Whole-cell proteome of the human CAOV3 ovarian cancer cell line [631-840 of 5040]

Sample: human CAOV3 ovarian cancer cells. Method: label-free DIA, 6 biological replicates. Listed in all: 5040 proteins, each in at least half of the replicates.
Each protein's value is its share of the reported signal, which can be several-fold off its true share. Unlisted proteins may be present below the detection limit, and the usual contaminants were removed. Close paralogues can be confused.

631. APRT – Adenine phosphoribosyltransferase — 0.028%
632. SRSF9 – Serine/arginine-rich splicing factor 9 — 0.028%
633. ACTG1 – Actin, cytoplasmic 2 — 0.028%
634. TM9SF4 – Transmembrane 9 superfamily member 4 — 0.028%
635. PARP1 – Poly [ADP-ribose] polymerase 1 — 0.028%
636. GNG12 – Guanine nucleotide-binding protein G(I)/G(S)/G(O) subunit gamma-12 — 0.028%
637. ISYNA1 – Inositol-3-phosphate synthase 1 — 0.028%
638. PLD3 – 5'-3' exonuclease PLD3 — 0.028%
639. PPP1CC/PPP1CA/PPP1CB – Serine/threonine-protein phosphatase PP1-gamma catalytic subunit — 0.028%
640. RBMS2 – RNA-binding motif, single-stranded-interacting protein 2 — 0.028%
641. PSMC6 – 26S proteasome regulatory subunit 10B — 0.028%
642. SFXN1 – Sideroflexin-1 — 0.028%
643. SSB – Lupus La protein — 0.028%
644. PPP1CA – Serine/threonine-protein phosphatase PP1-alpha catalytic subunit — 0.028%
645. SET – Protein SET — 0.028%
646. RPL28 – Large ribosomal subunit protein eL28 — 0.028%
647. CRELD2 – Protein disulfide isomerase CRELD2 — 0.028%
648. HARS1 – Histidine--tRNA ligase, cytoplasmic — 0.028%
649. MACROH2A2 – Core histone macro-H2A.2 — 0.028%
650. DDAH2 – Putative hydrolase DDAH2 — 0.027%
651. AACS – Acetoacetyl-CoA synthetase — 0.027%
652. HMGB3 – High mobility group protein B3 — 0.027%
653. THRAP3 – Thyroid hormone receptor-associated protein 3 — 0.027%
654. NUMA1 – Nuclear mitotic apparatus protein 1 — 0.027%
655. DBN1 – Drebrin — 0.027%
656. ARPC1B – Actin-related protein 2/3 complex subunit 1B — 0.027%
657. PFDN2 – Prefoldin subunit 2 — 0.027%
658. ATP6V1B2 – V-type proton ATPase subunit B, brain isoform — 0.027%
659. SUPT16H – FACT complex subunit SPT16 — 0.027%
660. PSMB7 – Proteasome subunit beta type-7 — 0.027%
661. PARK7 – Parkinson disease protein 7 — 0.027%
662. TMED10 – Transmembrane emp24 domain-containing protein 10 — 0.027%
663. SEC11A – Signal peptidase complex catalytic subunit SEC11A — 0.027%
664. ATP6V1E1 – V-type proton ATPase subunit E 1 — 0.027%
665. AIFM2 – Ferroptosis suppressor protein 1 — 0.027%
666. MAT2B – Methionine adenosyltransferase 2 subunit beta — 0.027%
667. RBM47 – RNA-binding protein 47 — 0.027%
668. DLST – Dihydrolipoyllysine-residue succinyltransferase component of 2-oxoglutarate dehydrogenase complex, mitochondrial — 0.027%
669. FKBP8 – Peptidyl-prolyl cis-trans isomerase FKBP8 — 0.026%
670. PSMA5 – Proteasome subunit alpha type-5 — 0.026%
671. ATP2A2 – Sarcoplasmic/endoplasmic reticulum calcium ATPase 2 — 0.026%
672. FKBP3 – Peptidyl-prolyl cis-trans isomerase FKBP3 — 0.026%
673. FTSJ3 – pre-rRNA 2'-O-ribose RNA methyltransferase FTSJ3 — 0.026%
674. HACD3 – Very-long-chain (3R)-3-hydroxyacyl-CoA dehydratase 3 — 0.026%
675. ARCN1 – Coatomer subunit delta — 0.026%
676. TUBAL3/TUBA4A/TUBA1C/… – Tubulin alpha chain-like 3 — 0.026%
677. DECR1 – 2,4-dienoyl-CoA reductase [(3E)-enoyl-CoA-producing], mitochondrial — 0.026%
678. SLC25A4 – ADP/ATP translocase 1 — 0.026%
679. SRM – Spermidine synthase — 0.026%
680. RARS1 – Arginine--tRNA ligase, cytoplasmic — 0.026%
681. UQCRC2 – Cytochrome b-c1 complex subunit 2, mitochondrial — 0.026%
682. PODXL – Podocalyxin — 0.026%
683. SEC22B – Vesicle-trafficking protein SEC22b — 0.026%
684. LAMTOR1 – Ragulator complex protein LAMTOR1 — 0.026%
685. RUVBL1 – RuvB-like 1 — 0.026%
686. EIF2B4 – Translation initiation factor eIF2B subunit delta — 0.026%
687. ACO2 – Aconitate hydratase, mitochondrial — 0.026%
688. DBNL – Drebrin-like protein — 0.026%
689. ARPC5L – Actin-related protein 2/3 complex subunit 5-like protein — 0.026%
690. HSD17B10 – 3-hydroxyacyl-CoA dehydrogenase type-2 — 0.026%
691. SUCLG1 – Succinate--CoA ligase [ADP/GDP-forming] subunit alpha, mitochondrial — 0.026%
692. CSE1L – Exportin-2 — 0.026%
693. PLP2 – Proteolipid protein 2 — 0.026%
694. MKI67 – Proliferation marker protein Ki-67 — 0.026%
695. HNRNPR – Heterogeneous nuclear ribonucleoprotein R — 0.026%
696. ALPP – Alkaline phosphatase, placental type — 0.025%
697. PSMC3 – 26S proteasome regulatory subunit 6A — 0.025%
698. EIF2S1 – Eukaryotic translation initiation factor 2 subunit 1 — 0.025%
699. TOMM34 – Mitochondrial import receptor subunit TOM34 — 0.025%
700. HLA-A – HLA class I histocompatibility antigen, A alpha chain — 0.025%
701. DNM2 – Dynamin-2 — 0.025%
702. PTK2 – Focal adhesion kinase 1 — 0.025%
703. HLTF – Helicase-like transcription factor — 0.025%
704. S100A13 – Protein S100-A13 — 0.025%
705. ATP5PD – ATP synthase peripheral stalk subunit d, mitochondrial — 0.025%
706. RAB6A – Ras-related protein Rab-6A — 0.025%
707. BCAM – Basal cell adhesion molecule — 0.025%
708. FBXL6 – F-box/LRR-repeat protein 6 — 0.025%
709. HSPA4L – Heat shock 70 kDa protein 4L — 0.025%
710. ECHS1 – Enoyl-CoA hydratase, mitochondrial — 0.025%
711. NSFL1C – NSFL1 cofactor p47 — 0.025%
712. ATAD3B/ATAD3A – ATPase family AAA domain-containing protein 3B — 0.025%
713. LSM3 – U6 snRNA-associated Sm-like protein LSm3 — 0.025%
714. TMEM205 – Transmembrane protein 205 — 0.025%
715. MLEC – Malectin — 0.025%
716. LBR – Delta(14)-sterol reductase LBR — 0.025%
717. CCDC6 – Coiled-coil domain-containing protein 6 — 0.025%
718. AIFM1 – Apoptosis-inducing factor 1, mitochondrial — 0.025%
719. TXNDC17 – Thioredoxin domain-containing protein 17 — 0.025%
720. MCM6 – DNA replication licensing factor MCM6 — 0.025%
721. ATP6V1A – V-type proton ATPase catalytic subunit A — 0.025%
722. PAK2 – Serine/threonine-protein kinase PAK 2 — 0.025%
723. TXNRD1 – Thioredoxin reductase 1, cytoplasmic — 0.025%
724. TP53BP1 – TP53-binding protein 1 — 0.025%
725. NNT – NAD(P) transhydrogenase, mitochondrial — 0.025%
726. CAVIN1 – Caveolae-associated protein 1 — 0.024%
727. NARS1 – Asparagine--tRNA ligase, cytoplasmic — 0.024%
728. CPSF7 – Cleavage and polyadenylation specificity factor subunit 7 — 0.024%
729. CCT7 – T-complex protein 1 subunit eta — 0.024%
730. ACTR3 – Actin-related protein 3 — 0.024%
731. S100A14 – Protein S100-A14 — 0.024%
732. PDLIM7 – PDZ and LIM domain protein 7 — 0.024%
733. CLINT1 – Clathrin interactor 1 — 0.024%
734. GMPS – GMP synthase [glutamine-hydrolyzing] — 0.024%
735. S100A6 – Protein S100-A6 — 0.024%
736. PRAF2 – PRA1 family protein 2 — 0.024%
737. VDAC3 – Non-selective voltage-gated ion channel VDAC3 — 0.024%
738. APMAP – Adipocyte plasma membrane-associated protein — 0.024%
739. RUVBL2 – RuvB-like 2 — 0.024%
740. DAP3 – Small ribosomal subunit protein mS29 — 0.024%
741. PSMD14 – 26S proteasome non-ATPase regulatory subunit 14 — 0.024%
742. UBE2V2 – Ubiquitin-conjugating enzyme E2 variant 2 — 0.024%
743. PUF60 – Poly(U)-binding-splicing factor PUF60 — 0.024%
744. NEDD8 – Ubiquitin-like protein NEDD8 — 0.024%
745. SERPINB9 – Serpin B9 — 0.024%
746. ALDH3A2 – Aldehyde dehydrogenase family 3 member A2 — 0.024%
747. NMT1 – Glycylpeptide N-tetradecanoyltransferase 1 — 0.024%
748. PHF5A – PHD finger-like domain-containing protein 5A — 0.024%
749. ANXA6 – Annexin A6 — 0.024%
750. STOML2 – Stomatin-like protein 2, mitochondrial — 0.024%
751. QARS1 – Glutamine--tRNA ligase — 0.024%
752. PSMD5 – 26S proteasome non-ATPase regulatory subunit 5 — 0.024%
753. PTRHD1 – Putative peptidyl-tRNA hydrolase PTRHD1 — 0.024%
754. HP1BP3 – Heterochromatin protein 1-binding protein 3 — 0.024%
755. NDUFB11 – NADH dehydrogenase [ubiquinone] 1 beta subcomplex subunit 11, mitochondrial — 0.024%
756. CTNNA1 – Catenin alpha-1 — 0.023%
757. UQCRFS1 – Cytochrome b-c1 complex subunit Rieske, mitochondrial — 0.023%
758. EIF3A – Eukaryotic translation initiation factor 3 subunit A — 0.023%
759. SEC31A – Protein transport protein Sec31A — 0.023%
760. VARS1 – Valine--tRNA ligase — 0.023%
761. CRIP1 – Cysteine-rich protein 1 — 0.023%
762. MOGS – Mannosyl-oligosaccharide glucosidase — 0.023%
763. TMEM167A – Protein kish-A — 0.023%
764. CTSZ – Cathepsin Z — 0.023%
765. AK4 – Adenylate kinase 4, mitochondrial — 0.023%
766. HNRNPH3 – Heterogeneous nuclear ribonucleoprotein H3 — 0.023%
767. TLN1 – Talin-1 — 0.023%
768. PLBD2 – Putative phospholipase B-like 2 — 0.023%
769. CDC37 – Hsp90 co-chaperone Cdc37 — 0.023%
770. RBM14 – RNA-binding protein 14 — 0.023%
771. DNPH1 – 5-hydroxymethyl-dUMP N-hydrolase — 0.023%
772. TMEM109 – Voltage-gated monoatomic cation channel TMEM109 — 0.023%
773. SCCPDH – Saccharopine dehydrogenase-like oxidoreductase — 0.023%
774. UGGT1 – UDP-glucose:glycoprotein glucosyltransferase 1 — 0.023%
775. PGS1 – CDP-diacylglycerol--glycerol-3-phosphate 3-phosphatidyltransferase, mitochondrial — 0.023%
776. ACAA2 – 3-ketoacyl-CoA thiolase, mitochondrial — 0.023%
777. LONP1 – Lon protease homolog, mitochondrial — 0.023%
778. CCN1 – CCN family member 1 — 0.023%
779. RABL6 – Rab-like protein 6 — 0.023%
780. UFD1 – Ubiquitin recognition factor in ER-associated degradation protein 1 — 0.023%
781. KPNA2 – Importin subunit alpha-1 — 0.023%
782. RAB2A/RAB2B – Ras-related protein Rab-2A — 0.023%
783. GDI1 – Rab GDP dissociation inhibitor alpha — 0.023%
784. SLC7A5 – Large neutral amino acids transporter small subunit 1 — 0.023%
785. UBLCP1 – Ubiquitin-like domain-containing CTD phosphatase 1 — 0.023%
786. PQBP1 – Polyglutamine-binding protein 1 — 0.023%
787. CKMT1A – Creatine kinase U-type, mitochondrial — 0.023%
788. DYNC1H1 – Cytoplasmic dynein 1 heavy chain 1 — 0.023%
789. RAC1 – Ras-related C3 botulinum toxin substrate 1 — 0.023%
790. ESYT1 – Extended synaptotagmin-1 — 0.022%
791. ACLY – ATP-citrate synthase — 0.022%
792. SPINT2 – Kunitz-type protease inhibitor 2 — 0.022%
793. EIF3G – Eukaryotic translation initiation factor 3 subunit G — 0.022%
794. IFITM3 – Interferon-induced transmembrane protein 3 — 0.022%
795. RPL32 – Large ribosomal subunit protein eL32 — 0.022%
796. NSDHL – Sterol-4-alpha-carboxylate 3-dehydrogenase, decarboxylating — 0.022%
797. RAB14 – Ras-related protein Rab-14 — 0.022%
798. SRP9 – Signal recognition particle 9 kDa protein — 0.022%
799. DENR – Density-regulated protein — 0.022%
800. CYCS – Cytochrome c — 0.022%
801. TYMP – Thymidine phosphorylase — 0.022%
802. LARS1 – Leucine--tRNA ligase, cytoplasmic — 0.022%
803. FARSB – Phenylalanine--tRNA ligase beta subunit — 0.022%
804. RDH14 – Retinol dehydrogenase 14 — 0.022%
805. LRRC40 – Leucine-rich repeat-containing protein 40 — 0.022%
806. SEC24C – Protein transport protein Sec24C — 0.022%
807. PCK2 – Phosphoenolpyruvate carboxykinase [GTP], mitochondrial — 0.022%
808. SDHA – Succinate dehydrogenase [ubiquinone] flavoprotein subunit, mitochondrial — 0.022%
809. BAG2 – BAG family molecular chaperone regulator 2 — 0.022%
810. KARS1 – Lysine--tRNA ligase — 0.022%
811. SOD2 – Superoxide dismutase [Mn], mitochondrial — 0.022%
812. EIF3K – Eukaryotic translation initiation factor 3 subunit K — 0.022%
813. IARS1 – Isoleucine--tRNA ligase, cytoplasmic — 0.022%
814. REEP5 – Receptor expression-enhancing protein 5 — 0.022%
815. ZNF207 – BUB3-interacting and GLEBS motif-containing protein ZNF207 — 0.022%
816. RPS20 – Small ribosomal subunit protein uS10 — 0.022%
817. CALD1 – Caldesmon — 0.022%
818. CMBL – Carboxymethylenebutenolidase homolog — 0.021%
819. TMEM33 – Transmembrane protein 33 — 0.021%
820. DDX1 – ATP-dependent RNA helicase DDX1 — 0.021%
821. EPS8L2 – Epidermal growth factor receptor kinase substrate 8-like protein 2 — 0.021%
822. ADRM1 – Proteasomal ubiquitin receptor ADRM1 — 0.021%
823. EPRS1 – Bifunctional glutamate/proline--tRNA ligase — 0.021%
824. ADSL – Adenylosuccinate lyase — 0.021%
825. RALY – RNA-binding protein Raly — 0.021%
826. PPT1 – Palmitoyl-protein thioesterase 1 — 0.021%
827. UPF1 – Regulator of nonsense transcripts 1 — 0.021%
828. ELAVL1 – ELAV-like protein 1 — 0.021%
829. SERPINB5 – Serpin B5 — 0.021%
830. HDLBP – Vigilin — 0.021%
831. FUS – RNA-binding protein FUS — 0.021%
832. TTC1 – Tetratricopeptide repeat protein 1 — 0.021%
833. SULT1A1 – Sulfotransferase 1A1 — 0.021%
834. RAB3D – Ras-related protein Rab-3D — 0.021%
835. NRAS/KRAS – GTPase NRas — 0.021%
836. SMC1A – Structural maintenance of chromosomes protein 1A — 0.021%
837. STEAP4 – Metalloreductase STEAP4 — 0.021%
838. ATP5ME – ATP synthase F(0) complex subunit e, mitochondrial — 0.021%
839. HNRNPL – Heterogeneous nuclear ribonucleoprotein L — 0.021%
840. FAM98B – Protein FAM98B — 0.021%